Nicotinate dehydrogenase subunit B (nicB) in Pseudomonas putida

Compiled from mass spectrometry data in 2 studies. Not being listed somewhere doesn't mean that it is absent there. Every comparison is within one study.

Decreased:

CRISPRi PP_0368+PP_0528+PP_0812 vs control strain — Pseudomonas putida KT2440 CRISPRi strains engineered for isoprenol production — quantified only in control (n=3)
CRISPRi PP_0368+PP_0751+PP_0812+PP_0815 vs control strain — Pseudomonas putida KT2440 CRISPRi strains engineered for isoprenol production — quantified only in control (n=3)
CRISPRi PP_0368+PP_0751+PP_0812 vs control strain — Pseudomonas putida KT2440 CRISPRi strains engineered for isoprenol production — 8.1x (n=3)
CRISPRi PP_0368+PP_0751+PP_4189 vs control strain — Pseudomonas putida KT2440 CRISPRi strains engineered for isoprenol production — 8.7x (n=3); this study has 12 more such comparisons
50 uM PQQ vs DMSO, start-phase culture — Pseudomonas putida KT2440 cells — 1.9x (n=4)